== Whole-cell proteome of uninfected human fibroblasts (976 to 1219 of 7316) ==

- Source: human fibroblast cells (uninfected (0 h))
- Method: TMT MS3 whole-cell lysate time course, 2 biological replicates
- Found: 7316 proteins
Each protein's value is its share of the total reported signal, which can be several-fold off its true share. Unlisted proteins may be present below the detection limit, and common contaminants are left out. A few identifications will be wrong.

rank,gene,accession,protein,share (%)
976,BASP1,P80723,Brain acid soluble protein 1,0.024
977,HNRNPAB,Q99729,Heterogeneous nuclear ribonucleoprotein A/B,0.024
978,PITPNA,Q00169,Phosphatidylinositol transfer protein alpha isoform,0.024
979,RPL27,P61353,Large ribosomal subunit protein eL27,0.024
980,SYNJ2,O15056,Synaptojanin-2,0.024
981,MYPN,Q86TC9,Myopalladin,0.024
982,USP24,Q9UPU5,Ubiquitin carboxyl-terminal hydrolase 24,0.024
983,VDAC2,P45880,Non-selective voltage-gated ion channel VDAC2,0.024
984,SUCLG2,Q96I99,"Succinate--CoA ligase [GDP-forming] subunit beta, mitochondrial",0.024
985,AFG2A,Q8NB90,ATPase family gene 2 protein homolog A,0.023
986,NIBAN1,Q9BZQ8,Protein Niban 1,0.023
987,PRP4K,Q13523,Serine/threonine-protein kinase PRP4 homolog,0.023
988,CCDC47,Q96A33,PAT complex subunit CCDC47,0.023
989,ERLIN1,O75477,Erlin-1,0.023
990,RCN1,Q15293,Reticulocalbin-1,0.023
991,AHNAK2,Q8IVF2,Protein AHNAK2,0.023
992,ANXA7,P20073,Annexin A7,0.023
993,PSMA4,P25789,Proteasome subunit alpha type-4,0.023
994,RNMT,O43148,mRNA cap guanine-N(7) methyltransferase,0.023
995,THOP1,P52888,Thimet oligopeptidase,0.023
996,PPP1R7,Q15435,Protein phosphatase 1 regulatory subunit 7,0.023
997,RPS13,P62277,Small ribosomal subunit protein uS15,0.023
998,WNT5A,P41221,Protein Wnt-5a,0.023
999,DYNC1I2,Q13409,Cytoplasmic dynein 1 intermediate chain 2,0.023
1000,PSMA3,P25788,Proteasome subunit alpha type-3,0.023
1001,ARFGEF1,Q9Y6D6,Brefeldin A-inhibited guanine nucleotide-exchange protein 1,0.023
1002,MAP2K3,P46734,Dual specificity mitogen-activated protein kinase kinase 3,0.023
1003,OSBPL3,Q9H4L5,Oxysterol-binding protein-related protein 3,0.023
1004,VCPIP1,Q96JH7,Deubiquitinating protein VCPIP1,0.023
1005,ARHGAP17,Q68EM7,Rho GTPase-activating protein 17,0.023
1006,UPF2,Q9HAU5,Regulator of nonsense transcripts 2,0.023
1007,TAF15,Q92804,TATA-binding protein-associated factor 2N,0.023
1008,SCIN,Q9Y6U3,Scinderin,0.023
1009,POLR2B,P30876,DNA-directed RNA polymerase II subunit RPB2,0.023
1010,GPD2,P43304,"Glycerol-3-phosphate dehydrogenase, mitochondrial",0.023
1011,NHLRC2,Q8NBF2,NHL repeat-containing protein 2,0.023
1012,ACBD3,Q9H3P7,Golgi resident protein GCP60,0.023
1013,NT5E,P21589,5'-nucleotidase,0.023
1014,S100A11,P31949,Protein S100-A11,0.023
1015,RB1,P06400,Retinoblastoma-associated protein,0.023
1016,RRP12,Q5JTH9,RRP12-like protein,0.023
1017,SLC25A4,P12235,ADP/ATP translocase 1,0.023
1018,COTL1,Q14019,Coactosin-like protein,0.023
1019,MAP2K2,P36507,Dual specificity mitogen-activated protein kinase kinase 2,0.023
1020,CNBP,P62633,CCHC-type zinc finger nucleic acid binding protein,0.023
1021,PLAA,Q9Y263,Phospholipase A-2-activating protein,0.023
1022,STAU1,O95793,Double-stranded RNA-binding protein Staufen homolog 1,0.023
1023,ABCD3,P28288,ATP-binding cassette sub-family D member 3,0.023
1024,LIMS1,P48059,LIM and senescent cell antigen-like-containing domain protein 1,0.023
1025,STRAP,Q9Y3F4,Serine-threonine kinase receptor-associated protein,0.023
1026,ZFYVE16,Q7Z3T8,Zinc finger FYVE domain-containing protein 16,0.023
1027,ELAC2,Q9BQ52,Zinc phosphodiesterase ELAC protein 2,0.023
1028,CPD,O75976,Carboxypeptidase D,0.023
1029,GALNT2,Q10471,Polypeptide N-acetylgalactosaminyltransferase 2,0.023
1030,RPL18,Q07020,Large ribosomal subunit protein eL18,0.023
1031,PRPF40A,O75400,Pre-mRNA-processing factor 40 homolog A,0.023
1032,DBI,P07108,Acyl-CoA-binding protein,0.023
1033,U2AF1,Q01081,Splicing factor U2AF 35 kDa subunit,0.023
1034,COL14A1,Q05707,Collagen alpha-1(XIV) chain,0.023
1035,CDK11B,P21127,Cyclin-dependent kinase 11B,0.023
1036,DIAPH3,Q9NSV4,Protein diaphanous homolog 3,0.023
1037,SUN2,Q9UH99,SUN domain-containing protein 2,0.023
1038,OGT,O15294,UDP-N-acetylglucosamine--peptide N-acetylglucosaminyltransferase 110 kDa subunit,0.023
1039,NNMT,P40261,Nicotinamide N-methyltransferase,0.023
1040,SLC25A3,Q00325,Solute carrier family 25 member 3,0.023
1041,RPL9,P32969,Large ribosomal subunit protein uL6,0.023
1042,LOXL2,Q9Y4K0,Lysyl oxidase homolog 2,0.023
1043,DHX36,Q9H2U1,ATP-dependent DNA/RNA helicase DHX36,0.023
1044,AGL,P35573,Glycogen debranching enzyme,0.023
1045,AFG3L2,Q9Y4W6,Mitochondrial inner membrane m-AAA protease component AFG3L2,0.023
1046,PARVA,Q9NVD7,Alpha-parvin,0.023
1047,PSME2,Q9UL46,Proteasome activator complex subunit 2,0.023
1048,STOM,P27105,Stomatin,0.023
1049,OGA,O60502,Protein O-GlcNAcase,0.023
1050,ASNS,P08243,Asparagine synthetase [glutamine-hydrolyzing],0.023
1051,ADA,P00813,Adenosine deaminase,0.023
1052,BPTF,Q12830,Nucleosome-remodeling factor subunit BPTF,0.023
1053,MSH2,P43246,DNA mismatch repair protein Msh2,0.023
1054,DOCK11,Q5JSL3,Dedicator of cytokinesis protein 11,0.023
1055,LAMA4,Q16363,Laminin subunit alpha-4,0.023
1056,EXOSC10,Q01780,Exosome complex component 10,0.022
1057,SIPA1L1,O43166,Signal-induced proliferation-associated 1-like protein 1,0.022
1058,AP1B1,Q10567,AP-1 complex subunit beta-1,0.022
1059,ARID1A,O14497,AT-rich interactive domain-containing protein 1A,0.022
1060,STT3A,P46977,Dolichyl-diphosphooligosaccharide--protein glycosyltransferase subunit STT3A,0.022
1061,EIF2AK2,P19525,"Interferon-induced, double-stranded RNA-activated protein kinase",0.022
1062,SMARCC1,Q92922,SWI/SNF complex subunit SMARCC1,0.022
1063,NSFL1C,Q9UNZ2,NSFL1 cofactor p47,0.022
1064,ARPC5,O15511,Actin-related protein 2/3 complex subunit 5,0.022
1065,PACSIN2,Q9UNF0,Protein kinase C and casein kinase substrate in neurons protein 2,0.022
1066,CEMIP,Q8WUJ3,Cell migration-inducing and hyaluronan-binding protein,0.022
1067,ZFR,Q96KR1,Zinc finger RNA-binding protein,0.022
1068,NACA,E9PAV3,"Nascent polypeptide-associated complex subunit alpha, muscle-specific form",0.022
1069,PLXNA1,Q9UIW2,Plexin-A1,0.022
1070,RCN2,Q14257,Reticulocalbin-2,0.022
1071,DYNC1LI2,O43237,Cytoplasmic dynein 1 light intermediate chain 2,0.022
1072,NUP155,O75694,Nuclear pore complex protein Nup155,0.022
1073,PPA1,Q15181,Inorganic pyrophosphatase,0.022
1074,NAT10,Q9H0A0,RNA cytidine acetyltransferase,0.022
1075,PRKCA,P17252,Protein kinase C alpha type,0.022
1076,RTN4,Q9NQC3,Reticulon-4,0.022
1077,PNPLA6,Q8IY17,Patatin-like phospholipase domain-containing protein 6,0.022
1078,SVIL,O95425,Supervillin,0.022
1079,PRDX5,P30044,"Peroxiredoxin-5, mitochondrial",0.022
1080,HBS1L,Q9Y450,HBS1-like protein,0.022
1081,GOT2,P00505,"Aspartate aminotransferase, mitochondrial",0.022
1082,MCAM,P43121,Cell surface glycoprotein MUC18,0.022
1083,PAICS,P22234,Bifunctional phosphoribosylaminoimidazole carboxylase/phosphoribosylaminoimidazole succinocarboxamide synthetase,0.022
1084,CDC73,Q6P1J9,Parafibromin,0.022
1085,PTPN23,Q9H3S7,Tyrosine-protein phosphatase non-receptor type 23,0.022
1086,FBLIM1,Q8WUP2,Filamin-binding LIM protein 1,0.022
1087,ATP13A1,Q9HD20,Endoplasmic reticulum transmembrane helix translocase,0.022
1088,CYFIP2,Q96F07,Cytoplasmic FMR1-interacting protein 2,0.022
1089,TARDBP,Q13148,TAR DNA-binding protein 43,0.022
1090,CD109,Q6YHK3,CD109 antigen,0.022
1091,PI4KA,P42356,Phosphatidylinositol 4-kinase alpha,0.022
1092,ARFGAP3,Q9NP61,ADP-ribosylation factor GTPase-activating protein 3,0.022
1093,KIF5A,Q12840,Kinesin heavy chain isoform 5A,0.022
1094,DLD,P09622,"Dihydrolipoyl dehydrogenase, mitochondrial",0.022
1095,POLA1,P09884,DNA polymerase alpha catalytic subunit,0.022
1096,RALY,Q9UKM9,RNA-binding protein Raly,0.022
1097,ERP29,P30040,Endoplasmic reticulum resident protein 29,0.022
1098,FAP,Q12884,Prolyl endopeptidase FAP,0.022
1099,PAPSS1,O43252,Bifunctional 3'-phosphoadenosine 5'-phosphosulfate synthase 1,0.022
1100,PUM1,Q14671,Pumilio homolog 1,0.022
1101,CTTNBP2NL,Q9P2B4,CTTNBP2 N-terminal-like protein,0.022
1102,FBLN2,P98095,Fibulin-2,0.022
1103,NHERF2,Q15599,Na(+)/H(+) exchange regulatory cofactor NHE-RF2,0.022
1104,THBS2,P35442,Thrombospondin-2,0.022
1105,UTP14A,Q9BVJ6,U3 small nucleolar RNA-associated protein 14 homolog A,0.022
1106,APMAP,Q9HDC9,Adipocyte plasma membrane-associated protein,0.022
1107,KPNA1,P52294,Importin subunit alpha-5,0.022
1108,NCOA7,Q8NI08,Nuclear receptor coactivator 7,0.022
1109,DPP9,Q86TI2,Dipeptidyl peptidase 9,0.022
1110,COPS5,Q92905,COP9 signalosome complex subunit 5,0.022
1111,TAOK3,Q9H2K8,Serine/threonine-protein kinase TAO3,0.022
1112,COL18A1,P39060,Collagen alpha-1(XVIII) chain,0.022
1113,RPL36,Q9Y3U8,Large ribosomal subunit protein eL36,0.022
1114,RBM10,P98175,RNA-binding protein 10,0.022
1115,PRKAR2A,P13861,cAMP-dependent protein kinase type II-alpha regulatory subunit,0.022
1116,PKN2,Q16513,Serine/threonine-protein kinase N2,0.022
1117,GREM1,O60565,Gremlin-1,0.022
1118,IARS2,Q9NSE4,"Isoleucine--tRNA ligase, mitochondrial",0.022
1119,FBL,P22087,rRNA 2'-O-methyltransferase fibrillarin,0.022
1120,PSMB7,Q99436,Proteasome subunit beta type-7,0.022
1121,SNTB2,Q13425,Beta-2-syntrophin,0.022
1122,EIF4H,Q15056,Eukaryotic translation initiation factor 4H,0.022
1123,ITGA5,P08648,Integrin alpha-5,0.022
1124,POLDIP3,Q9BY77,Polymerase delta-interacting protein 3,0.022
1125,NFKB1,P19838,Nuclear factor NF-kappa-B p105 subunit,0.022
1126,PLCG1,P19174,"1-phosphatidylinositol 4,5-bisphosphate phosphodiesterase gamma-1",0.022
1127,NSDHL,Q15738,"Sterol-4-alpha-carboxylate 3-dehydrogenase, decarboxylating",0.022
1128,DIS3,Q9Y2L1,Exosome complex exonuclease RRP44,0.022
1129,ARHGEF1,Q92888,Rho guanine nucleotide exchange factor 1,0.022
1130,TBC1D2,Q9BYX2,TBC1 domain family member 2A,0.022
1131,RPL27A,P46776,Large ribosomal subunit protein uL15,0.022
1132,RPS8,P62241,Small ribosomal subunit protein eS8,0.022
1133,IK,Q13123,Protein Red,0.022
1134,NSD2,O96028,Histone-lysine N-methyltransferase NSD2,0.022
1135,GFM1,Q96RP9,"Elongation factor G, mitochondrial",0.022
1136,CARMIL1,Q5VZK9,F-actin-uncapping protein LRRC16A,0.021
1137,KIFBP,Q96EK5,KIF-binding protein,0.021
1138,PRDX2,P32119,Peroxiredoxin-2,0.021
1139,GAK,O14976,Cyclin-G-associated kinase,0.021
1140,MDC1,Q14676,Mediator of DNA damage checkpoint protein 1,0.021
1141,USP10,Q14694,Ubiquitin carboxyl-terminal hydrolase 10,0.021
1142,GRIPAP1,Q4V328,GRIP1-associated protein 1,0.021
1143,PML,P29590,Protein PML,0.021
1144,RBM14,Q96PK6,RNA-binding protein 14,0.021
1145,MOV10,Q9HCE1,Helicase MOV-10,0.021
1146,NCAPH,Q15003,Condensin complex subunit 2,0.021
1147,LRPAP1,P30533,Alpha-2-macroglobulin receptor-associated protein,0.021
1148,CAPNS1,P04632,Calpain small subunit 1,0.021
1149,EFHD2,Q96C19,EF-hand domain-containing protein D2,0.021
1150,PHLDB2,Q86SQ0,Pleckstrin homology-like domain family B member 2,0.021
1151,PCK2,Q16822,"Phosphoenolpyruvate carboxykinase [GTP], mitochondrial",0.021
1152,EIF3L,Q9Y262,Eukaryotic translation initiation factor 3 subunit L,0.021
1153,PPP6R3,Q5H9R7,Serine/threonine-protein phosphatase 6 regulatory subunit 3,0.021
1154,KIAA1217,Q5T5P2,Sickle tail protein homolog,0.021
1155,RAB6A,P20340,Ras-related protein Rab-6A,0.021
1156,PPP1R13L,Q8WUF5,RelA-associated inhibitor,0.021
1157,KIF1B,O60333,Kinesin-like protein KIF1B,0.021
1158,ADK,P55263,Adenosine kinase,0.021
1159,FTO,Q9C0B1,Alpha-ketoglutarate-dependent dioxygenase FTO,0.021
1160,DDX24,Q9GZR7,ATP-dependent RNA helicase DDX24,0.021
1161,USP15,Q9Y4E8,Ubiquitin carboxyl-terminal hydrolase 15,0.021
1162,DDX18,Q9NVP1,ATP-dependent RNA helicase DDX18,0.021
1163,ECI2,O75521,Enoyl-CoA delta isomerase 2,0.021
1164,ETFB,P38117,Electron transfer flavoprotein subunit beta,0.021
1165,MYL9,P24844,Myosin regulatory light polypeptide 9,0.021
1166,UMPS,P11172,Uridine 5'-monophosphate synthase,0.021
1167,MANF,P55145,Mesencephalic astrocyte-derived neurotrophic factor,0.021
1168,DKC1,O60832,H/ACA ribonucleoprotein complex subunit DKC1,0.021
1169,ARHGAP5,Q13017,Rho GTPase-activating protein 5,0.021
1170,SEC24C,P53992,Protein transport protein Sec24C,0.021
1171,TGFB1I1,O43294,Transforming growth factor beta-1-induced transcript 1 protein,0.021
1172,CCDC6,Q16204,Coiled-coil domain-containing protein 6,0.021
1173,NMT1,P30419,Glycylpeptide N-tetradecanoyltransferase 1,0.021
1174,S100A4,P26447,Protein S100-A4,0.021
1175,FARP1,Q9Y4F1,"FERM, ARHGEF and pleckstrin domain-containing protein 1",0.021
1176,RFTN1,Q14699,Raftlin,0.021
1177,HMGB2,P26583,High mobility group protein B2,0.021
1178,DDR2,Q16832,Discoidin domain-containing receptor 2,0.021
1179,PHB1,P35232,Prohibitin 1,0.021
1180,FGD4,Q96M96,"FYVE, RhoGEF and PH domain-containing protein 4",0.021
1181,TXNL1,O43396,Thioredoxin-like protein 1,0.021
1182,ADSL,P30566,Adenylosuccinate lyase,0.021
1183,VPS4B,O75351,Vacuolar protein sorting-associated protein 4B,0.021
1184,RPS11,P62280,Small ribosomal subunit protein uS17,0.021
1185,AP1G1,O43747,AP-1 complex subunit gamma-1,0.021
1186,RABEP1,Q15276,Rab GTPase-binding effector protein 1,0.021
1187,PGM2,Q96G03,Phosphopentomutase,0.021
1188,RPAP3,Q9H6T3,RNA polymerase II-associated protein 3,0.021
1189,REXO2,Q9Y3B8,"Oligoribonuclease, mitochondrial",0.021
1190,TUBB,P07437,Tubulin beta chain,0.021
1191,COPS3,Q9UNS2,COP9 signalosome complex subunit 3,0.021
1192,PEPD,P12955,Xaa-Pro dipeptidase,0.021
1193,EGFR,P00533,Epidermal growth factor receptor,0.021
1194,EIF3H,O15372,Eukaryotic translation initiation factor 3 subunit H,0.021
1195,COG4,Q9H9E3,Conserved oligomeric Golgi complex subunit 4,0.021
1196,BUB3,O43684,Mitotic checkpoint protein BUB3,0.021
1197,HLA-A,P04439,"HLA class I histocompatibility antigen, A alpha chain",0.021
1198,PDGFRB,P09619,Platelet-derived growth factor receptor beta,0.021
1199,RPL13,P26373,Large ribosomal subunit protein eL13,0.021
1200,ERH,P84090,Enhancer of rudimentary homolog,0.021
1201,TCEAL3,Q969E4,Transcription elongation factor A protein-like 3,0.021
1202,TJP2,Q9UDY2,Tight junction protein 2,0.021
1203,HNRNPF,P52597,Heterogeneous nuclear ribonucleoprotein F,0.021
1204,FLOT1,O75955,Flotillin-1,0.021
1205,TPD52L2,O43399,Tumor protein D54,0.021
1206,INPPL1,O15357,"Phosphatidylinositol 3,4,5-trisphosphate 5-phosphatase 2",0.021
1207,EIF3G,O75821,Eukaryotic translation initiation factor 3 subunit G,0.021
1208,NXF1,Q9UBU9,Nuclear RNA export factor 1,0.02
1209,SIN3A,Q96ST3,Paired amphipathic helix protein Sin3a,0.02
1210,UAP1,Q16222,UDP-N-acetylhexosamine pyrophosphorylase,0.02
1211,TRIP10,Q15642,Cdc42-interacting protein 4,0.02
1212,PFKL,P17858,"ATP-dependent 6-phosphofructokinase, liver type",0.02
1213,MICALL1,Q8N3F8,MICAL-like protein 1,0.02
1214,TWF1,Q12792,Twinfilin-1,0.02
1215,FMC1,Q96HJ9,Protein FMC1 homolog,0.02
1216,PTK2,Q05397,Focal adhesion kinase 1,0.02
1217,IRF2BPL,Q9H1B7,Probable E3 ubiquitin-protein ligase IRF2BPL,0.02
1218,JPT1,Q9UK76,Jupiter microtubule associated homolog 1,0.02
1219,PNPT1,Q8TCS8,"Polyribonucleotide nucleotidyltransferase 1, mitochondrial",0.02